== FAM114A1 (Protein FAM114A2), Bos taurus [A0A3Q1NHI6] ==

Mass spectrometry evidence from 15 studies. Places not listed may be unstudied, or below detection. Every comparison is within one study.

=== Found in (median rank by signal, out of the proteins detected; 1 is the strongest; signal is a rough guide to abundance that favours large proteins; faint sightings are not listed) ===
- testis — #180 of 4400 (1 study)
- cumulus cells — #640 of 2100 (1 study)
- anterior pituitary — #860 of 3800 (1 study)
- arcuate nucleus — #1100 of 4300 (1 study)
- 8-12 cell embryo — #720 of 1600 (1 study)
- embryo — #840 of 1700 (1 study)
- 4-6 cell embryo — #830 of 1600 (1 study)
- milk somatic cells — #800 of 1500 (1 study)
- myoblasts — #1500 of 4800 (1 study)
- corpus luteum — #940 of 1700 (1 study)
- granulosa cells — #1600 of 4100 (1 study)
- submandibular gland — #1500 of 3100 (1 study)
- kidney — #2400 of 5200 (1 study)
- MDBK cells — #2000 of 3100 (1 study)
- MDBK cells (Bos taurus with Caprine alphaherpesvirus 1) — #2000 of 3100 (1 study)

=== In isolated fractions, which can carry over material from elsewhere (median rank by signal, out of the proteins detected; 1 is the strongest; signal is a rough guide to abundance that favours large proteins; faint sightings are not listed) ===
- lens cortex, insoluble fraction — #160 of 1200 (1 study)
- lens cortex, soluble fraction — #160 of 710 (1 study)

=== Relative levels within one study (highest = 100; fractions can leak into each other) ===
- ovarian medulla decellularized extracellular matrix 100, ovarian cortex decellularized extracellular matrix 62, oviduct decellularized extracellular matrix 49, endometrium decellularized extracellular matrix 38

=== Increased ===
- conventional differentiation medium vs undifferentiated myoblasts in myoblast medium, in primary bovine myoblast lines derived from skeletal muscle and expanded in culture: 1.8× (n=2)

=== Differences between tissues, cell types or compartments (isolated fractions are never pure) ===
- outer cortex region 2 vs inner cortex, in insoluble fraction of lens cortex fiber cells from bovine lenses: 1.8× higher (n=4)
- outer cortex region 2 vs inner cortex, in soluble fraction of lens cortex fiber cells from bovine lenses: 1.5× higher (n=4)
- ovarian cortex vs ovarian medulla, in Bos taurus decellularized extracellular matrix: 1.6× lower (n=10)